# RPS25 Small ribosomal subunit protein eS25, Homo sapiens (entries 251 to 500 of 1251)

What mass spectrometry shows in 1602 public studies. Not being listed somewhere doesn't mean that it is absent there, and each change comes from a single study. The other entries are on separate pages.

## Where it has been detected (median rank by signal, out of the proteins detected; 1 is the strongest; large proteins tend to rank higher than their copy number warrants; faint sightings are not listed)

* AML blasts: no. 270 of 5800 (2 studies, 48 to 480)
* iPSC-derived cardiomyocytes: no. 200 of 3300 (7 studies, 76 to 570)
* THP-1 cells (Homo sapiens with Semliki Forest virus): no. 250 of 4900 (1 study)
* differentiated neurons: no. 200 of 3200 (1 study)
* SeAx cells: no. 210 of 3500 (1 study)
* MCF7 cells: no. 230 of 4200 (37 studies, middle half 83 to 400)
* HCT116 cells: no. 250 of 5100 (34 studies, middle half 190 to 430)
* patient-derived glioblastoma cells: no. 230 of 4100 (1 study)
* HFF-1 cells (Homo sapiens with Human betaherpesvirus 5): no. 250 of 5100 (1 study)
* UMRC-2 cells: no. 180 of 2400 (1 study)
* synovial membrane: no. 300 of 7000 (1 study)
* Calu-3 cells: no. 310 of 7400 (2 studies, 81 to 540)
* H1944 cells: no. 190 of 2700 (1 study)
* gastric tumor tissue immune cells: no. 150 of 1600 (1 study)
* HGEK-16 gingival keratinocytes: no. 200 of 3100 (1 study)
* SKM-1 cells: no. 280 of 6000 (1 study)
* activated CD4+ T cells: no. 210 of 3400 (1 study)
* EBC-1 cells: no. 260 of 5000 (2 studies, 130 to 380)
* differentiated neural progenitor cells: no. 280 of 5900 (1 study)
* melanoma tumor: no. 190 of 2700 (1 study)
* intestinal organoid monolayers (Homo sapiens with microbial community): no. 290 of 6300 (1 study)
* bone marrow mesenchymal progenitor cells: no. 220 of 3500 (1 study)
* embryonic stem cells: no. 310 of 7100 (6 studies, 24 to 1200)
* iPSC-derived macrophages: no. 250 of 4500 (4 studies, 180 to 570)
* VCaP cells: no. 290 of 6300 (2 studies, 100 to 480)
* MM.1S cells: no. 280 of 5600 (8 studies, middle half 170 to 500)
* KG-1a cells: no. 290 of 6000 (1 study)
* KG-1 cells: no. 290 of 6000 (1 study)
* induced pluripotent stem cells: no. 310 of 7000 (20 studies, middle half 110 to 580)
* Huh7 cells (Homo sapiens with Zika virus): no. 160 of 1800 (1 study)
* PSN1 cells: no. 350 of 8900 (1 study)
* PLB-985 cells: no. 290 of 5900 (1 study)
* H292 cells: no. 150 of 1700 (1 study)
* mammary xenograft tumor (Homo sapiens with Mus musculus): no. 340 of 8100 (1 study)
* HGEK-16 gingival keratinocytes (Homo sapiens with Aggregatibacter aphrophilus): no. 220 of 3300 (1 study)
* stem cell-derived cerebral organoids: no. 280 of 5600 (1 study)
* vertebra bone marrow: no. 280 of 5400 (1 study)
* pelvis: no. 280 of 5400 (1 study)
* induced hepatocytes: no. 290 of 5900 (1 study)
* MOLT-16 cells: no. 220 of 3400 (1 study)
* chronic lymphocytic leukemia cells: no. 240 of 3800 (3 studies, 180 to 1800)
* DKFZ-BT40 cells: no. 290 of 5600 (1 study)
* Ishikawa cells: no. 280 of 5400 (2 studies, 250 to 320)
* SW620 cells: no. 280 of 5000 (6 studies, 28 to 870)
* kidney tubules: no. 280 of 5000 (1 study)
* cultured cancer cells: no. 360 of 8300 (1 study)
* SET-2 cells: no. 300 of 5900 (1 study)
* U-87 MG cells: no. 280 of 5200 (4 studies, 170 to 530)
* T cells: no. 240 of 3700 (7 studies, 49 to 360)
* MNT-1 cells: no. 300 of 5800 (2 studies, 170 to 440)
* RPE1 cells: no. 220 of 3000 (5 studies, 160 to 300)
* OE19 cells: no. 230 of 3200 (1 study)
* CD4+ CAR-T cells: no. 280 of 5100 (1 study)
* HGEK-16 gingival keratinocytes (Homo sapiens with Aggregatibacter aphrophilus with Aggregatibacter actinomycetemcomitans): no. 230 of 3300 (1 study)
* jejunal enterocytes: no. 310 of 6200 (1 study)
* PNT1A cells: no. 290 of 5300 (1 study)
* liver sinusoidal endothelial cells: no. 330 of 6800 (1 study)
* Caki-1 cells: no. 190 of 2200 (3 studies, 180 to 280)
* cardiac microtissue: no. 230 of 3300 (1 study)
* OV231 cells: no. 350 of 7200 (1 study)
* cytotrophoblast progenitor cells: no. 220 of 2900 (1 study)
* Huh7 cells (Homo sapiens with Dengue virus): no. 180 of 1800 (1 study)
* brainstem organoids: no. 230 of 3000 (1 study)
* N/TERT-1 keratinocytes: no. 340 of 6900 (1 study)
* CD4+ T cells: no. 300 of 5200 (4 studies, 130 to 890)
* EOL-1 cells: no. 320 of 5900 (1 study)
* HGEK-16 gingival keratinocytes (Homo sapiens with Aggregatibacter actinomycetemcomitans): no. 240 of 3300 (1 study)
* MIA PaCa-2 cells: no. 300 of 5100 (13 studies, middle half 140 to 510)
* HPDE cells: no. 210 of 2500 (1 study)
* PL-21 cells: no. 320 of 5700 (1 study)
* Mono-Mac-6 cells: no. 330 of 6000 (1 study)
* LNCaP cells: no. 300 of 5000 (8 studies, middle half 110 to 470)
* OECM-1 cells: no. 350 of 6700 (1 study)
* DLD-1 cells: no. 260 of 3800 (9 studies, middle half 140 to 310)
* RPMI-8226 cells: no. 300 of 4900 (3 studies, 170 to 970)
* olfactory bulb: no. 250 of 3300 (1 study)
* SW1990 cells: no. 360 of 7000 (1 study)
* CuFi-5 cells: no. 260 of 3700 (1 study)
* iPSC-derived skeletal muscle cells: no. 150 of 1200 (1 study)
* Huh7 cells (Homo sapiens with MERS coronavirus): no. 360 of 6900 (1 study)
* induced regulatory T cells: no. 260 of 3500 (1 study)
* NB4 cells: no. 310 of 4900 (2 studies, 300 to 310)
* exocrine pancreas parenchyma: no. 220 of 2500 (1 study)
* SIG-M5 cells: no. 340 of 5800 (1 study)
* SiHa cells (Homo sapiens with Human papillomavirus type 16): no. 280 of 3900 (1 study)
* mature monocyte-derived dendritic cells: no. 270 of 3800 (1 study)
* Calu-3 cells (Homo sapiens with Severe acute respiratory syndrome coronavirus 2): no. 380 of 7400 (4 studies, 95 to 2200)
* epithelial cells: no. 240 of 2900 (1 study)
* HL-60 cells: no. 300 of 4600 (6 studies, 44 to 1200)
* MM6 cells: no. 340 of 5900 (1 study)
* colorectal tumor: no. 280 of 4000 (5 studies, 56 to 1200)
* RPTEC/TERT1 cells: no. 260 of 3300 (2 studies)
* mature monocyte-derived dendritic cells (Homo sapiens with human herpesvirus 1): no. 280 of 3800 (1 study)
* pancreatic cancer cells: no. 360 of 6300 (3 studies, 40 to 2000)
* CD4+CCR6+ T cells: no. 320 of 5000 (1 study)
* primary hepatocytes: no. 320 of 4900 (3 studies, 190 to 620)
* THP-1 cells (Homo sapiens with Mycobacterium marinum): no. 250 of 3100 (1 study)
* CCRF-CEM cells: no. 270 of 3600 (1 study)
* colon: no. 270 of 3500 (10 studies, middle half 110 to 310)
* SK-N-BE(2) cells (Homo sapiens with Human alphaherpesvirus 3): no. 340 of 5600 (1 study)
* SCC61 cells: no. 260 of 3300 (1 study)
* U251 cells: no. 340 of 5400 (3 studies, 33 to 450)
* ReN-derived astrocytes: no. 220 of 2300 (1 study)
* dermal lymphatic endothelial cells: no. 310 of 4600 (1 study)
* cerebral organoids: no. 350 of 5700 (8 studies, middle half 270 to 450)
* brainstem: no. 290 of 4000 (1 study)
* mature scar: no. 170 of 1400 (1 study)
* A549-ACE2 cells: no. 350 of 5700 (3 studies, 230 to 1100)
* KM12L4a cells: no. 350 of 5600 (1 study)
* cancer cell lines: no. 390 of 6900 (2 studies, 90 to 690)
* SNU-387 cells: no. 380 of 6300 (2 studies, 47 to 700)
* breast tumor: no. 290 of 3700 (8 studies, middle half 160 to 370)
* U-937 cells: no. 330 of 4900 (7 studies, 150 to 680)
* SKOV3-IP1 cells: no. 380 of 6300 (1 study)
* N/TERT keratinocytes: no. 330 of 4700 (1 study)
* HPNE cells: no. 240 of 2600 (2 studies, 170 to 320)
* low-grade serous ovarian carcinoma cell lines: no. 350 of 5500 (1 study)
* bone marrow reticulocytes: no. 200 of 1700 (1 study)
* RS4;11 cells: no. 370 of 5800 (1 study)
* amniotic fluid cells: no. 250 of 2700 (1 study)
* pancreatic stellate cells: no. 250 of 2600 (2 studies, 200 to 300)
* hepatic stellate cells: no. 390 of 6400 (1 study)
* THP-1 macrophages: no. 310 of 4000 (10 studies, middle half 220 to 380)
* honeycomb cyst airway: no. 290 of 3500 (1 study)
* SUIT-2 cells: no. 240 of 2300 (2 studies, 220 to 250)
* SW480 and SW620 cells: no. 300 of 3700 (1 study)
* CD34+ hematopoietic stem/progenitor cells: no. 410 of 7000 (1 study)
* iPSC-derived myoblasts: no. 380 of 5700 (1 study)
* HPB-ALL cells: no. 280 of 3200 (1 study)
* WM989-A6-G3 cells: no. 84 of 280 (1 study)
* placental villi (Homo sapiens with Zika virus): no. 280 of 3200 (1 study)
* lung alveoli: no. 210 of 1700 (1 study)
* SUM159PT cells: no. 370 of 5600 (6 studies, 21 to 1800)
* Huh7 cells (Homo sapiens with SARS coronavirus): no. 400 of 6500 (1 study)
* gastric tumor tissue: no. 190 of 1500 (1 study)
* DKFZ-BT66 cells: no. 380 of 5700 (1 study)
* P12-ICHIKAWA cells: no. 290 of 3300 (1 study)
* esophageal epithelium: no. 250 of 2500 (1 study)
* LS1034 cells: no. 450 of 7900 (1 study)
* testicular peritubular cells: no. 260 of 2600 (2 studies, 130 to 390)
* giant cell tumor of bone cells: no. 430 of 7000 (1 study)
* U2OS cells: no. 350 of 4800 (20 studies, middle half 110 to 1100)
* skull bone marrow: no. 340 of 4300 (1 study)
* CD3+ T cells: no. 280 of 3100 (1 study)
* iPSC-derived astrocytes (Homo sapiens with JC polyomavirus): no. 450 of 7600 (1 study)
* 293T cells: no. 380 of 5400 (2 studies, 270 to 480)
* pancreatic ductal adenocarcinoma cells: no. 200 of 1400 (1 study)
* outer foreskin: no. 130 of 600 (1 study)
* cancer-associated fibroblasts: no. 420 of 6700 (2 studies, 86 to 760)
* MDA-MB-231 cells: no. 340 of 4100 (40 studies, middle half 170 to 580)
* heart: no. 310 of 3500 (4 studies, 130 to 600)
* HaCaT cells: no. 260 of 2500 (9 studies, middle half 250 to 280)
* naive B cells: no. 300 of 3300 (2 studies, 220 to 380)
* esophagus: no. 280 of 2800 (6 studies, 92 to 1200)
* monocyte-derived mature dendritic cells: no. 330 of 3900 (1 study)
* JeKo-1 cells: no. 390 of 5500 (1 study)
* NCI-H1650 cells: no. 310 of 3300 (1 study)
* ACHN cells: no. 310 of 3400 (1 study)
* GAMG cells: no. 440 of 7000 (2 studies, 220 to 670)
* A549-ACE2 cells (Homo sapiens with Severe acute respiratory syndrome-related coronavirus): no. 400 of 5700 (1 study)
* menstrual blood-derived mesenchymal stem cells: no. 190 of 1300 (1 study)
* bone marrow stromal cells: no. 290 of 2800 (2 studies, 190 to 380)
* low-density neutrophils: no. 310 of 3200 (1 study)
* iPSC-derived cardioids: no. 360 of 4600 (1 study)
* spleen: no. 310 of 3200 (1 study)
* monocyte-derived mature dendritic cells (Homo sapiens with Human alphaherpesvirus 1): no. 340 of 3900 (1 study)
* A549-ACE2 cells (Homo sapiens with Severe acute respiratory syndrome coronavirus 2): no. 410 of 5700 (3 studies, 220 to 1100)
* COR-L24 cells: no. 500 of 8500 (1 study)
* thoracic aorta: no. 450 of 6800 (1 study)
* germinal vesicle oocytes: no. 420 of 6000 (1 study)
* OE33 cells: no. 370 of 4600 (2 studies, 260 to 480)
* inner foreskin: no. 130 of 580 (1 study)
* CD8+ T cells: no. 270 of 2400 (4 studies, 160 to 410)
* Kasumi-1 cells: no. 370 of 4500 (3 studies, 59 to 750)
* 293T cells (Homo sapiens with Severe acute respiratory syndrome coronavirus 2): no. 480 of 7600 (1 study)
* PEER cells: no. 320 of 3400 (1 study)
* OMM2.3 cells: no. 320 of 3300 (1 study)
* placenta barrier model: no. 470 of 7000 (1 study)
* frontal lobe: no. 300 of 3000 (1 study)
* ovary: no. 340 of 3600 (2 studies, 230 to 440)
* ML-2 cells: no. 430 of 5800 (1 study)
* monocyte-derived macrophages: no. 370 of 4300 (9 studies, middle half 350 to 620)
* placental villi: no. 320 of 3200 (1 study)
* HepAD38 cells: no. 380 of 4400 (1 study)
* hepatic progenitor cells: no. 330 of 3400 (1 study)
* breast cell lines: no. 280 of 2300 (1 study)
* cardiac organoids: no. 410 of 5200 (2 studies, 230 to 600)
* MKL-1 cells (Homo sapiens with Merkel cell polyomavirus): no. 360 of 3900 (1 study)
* mesenchymal stem cells: no. 400 of 4800 (4 studies, 110 to 820)
* SNU-475 cells: no. 180 of 1000 (1 study)
* SK-MEL-239 cells: no. 390 of 4700 (1 study)
* C-33 A cells: no. 210 of 1400 (1 study)
* bone marrow leukemic blasts: no. 270 of 2200 (1 study)
* BeWo b30 cells: no. 370 of 4000 (1 study)
* myoblasts (Homo sapiens with Zika virus): no. 330 of 3300 (1 study)
* A431/CCKBR cells: no. 350 of 3500 (1 study)
* Caki-2 cells: no. 270 of 2100 (2 studies, 210 to 320)
* embryo: no. 200 of 1200 (1 study)
* GP2d cells: no. 460 of 6200 (1 study)
* 1BR3-hTERT cells: no. 500 of 7400 (1 study)
* PL45 cells: no. 290 of 2500 (1 study)
* epidermis: no. 250 of 1900 (5 studies, 140 to 670)
* epithelium overlying fibroblastic foci: no. 300 of 2500 (1 study)
* peripheral blood leukemia cells: no. 440 of 5600 (3 studies, 340 to 510)
* podocytes: no. 300 of 2700 (2 studies, 280 to 330)
* nasal epithelium ALI culture (Homo sapiens with Severe acute respiratory syndrome coronavirus 2): no. 390 of 4300 (1 study)
* MDA-MB-436 cells: no. 240 of 1600 (1 study)
* pericytes: no. 480 of 6500 (1 study)
* cardiac fibroblasts: no. 340 of 3200 (2 studies, 320 to 360)
* QH cells: no. 360 of 3500 (1 study)
* HFE145 cells: no. 300 of 2400 (1 study)
* skin: no. 300 of 2400 (14 studies, middle half 170 to 790)
* bone marrow mesenchymal stromal cells: no. 420 of 4800 (2 studies, 230 to 620)
* dentate gyrus: no. 430 of 4900 (1 study)
* keratinocytes: no. 390 of 4100 (6 studies, 160 to 1100)
* SK-N-SH cells (Homo sapiens with Japanese encephalitis virus): no. 350 of 3200 (1 study)
* PEO1 cells: no. 490 of 6300 (1 study)
* duodenum: no. 220 of 1300 (2 studies, 120 to 320)
* BJ fibroblasts: no. 310 of 2500 (1 study)
* lung tumor: no. 430 of 4700 (5 studies, 140 to 3000)
* TT cells: no. 560 of 8100 (1 study)
* iPSC-derived endothelial cells: no. 510 of 6700 (1 study)
* lentoid bodies: no. 580 of 8700 (1 study)
* nasal epithelium ALI culture: no. 410 of 4300 (1 study)
* endometrium: no. 390 of 4000 (1 study)
* monocyte-derived mature dendritic cells (Homo sapiens with Human alphaherpesvirus 2): no. 390 of 3900 (1 study)
* ECRF24 cells: no. 360 of 3300 (1 study)
* H226 cells: no. 360 of 3100 (1 study)
* OSU-CLL cells: no. 180 of 840 (1 study)
* fibroblastic foci: no. 280 of 2000 (2 studies, 170 to 400)
* gingival crevicular fluid (Homo sapiens with microbial community): no. 320 of 2500 (1 study)
* regulatory T cells: no. 350 of 3100 (1 study)
* buccal epithelial cells: no. 140 of 440 (1 study)
* HFF-1 cells (Homo sapiens with Monkeypox virus): no. 350 of 3000 (1 study)
* Hs 766T cells: no. 320 of 2400 (2 studies, 260 to 370)
* A549 cells (Homo sapiens with Severe acute respiratory syndrome coronavirus 2): no. 410 of 4100 (4 studies, 190 to 690)
* MKN45 cells: no. 320 of 2400 (1 study)
* Expi293F cells: no. 380 of 3400 (1 study)
* iPSC-derived microglia: no. 450 of 4800 (4 studies, 330 to 1200)
* mature monocyte-derived dendritic cells (Homo sapiens with human herpesvirus 2): no. 400 of 3800 (1 study)
* 786-O cells: no. 260 of 1600 (3 studies, 260 to 350)
* myoblasts: no. 340 of 2700 (2 studies, 330 to 350)
* ascending colon: no. 310 of 2300 (1 study)
* NCI-H838 cells: no. 370 of 3100 (1 study)
* ovarian carcinoma: no. 440 of 4400 (1 study)
* lung airway cells: no. 260 of 1500 (1 study)
* HSB-2 cells: no. 380 of 3300 (1 study)
* LOUCY cells: no. 400 of 3600 (1 study)
* SK-N-SH cells (Homo sapiens with West Nile virus): no. 380 of 3200 (1 study)
* osteosarcoma cells: no. 560 of 7100 (1 study)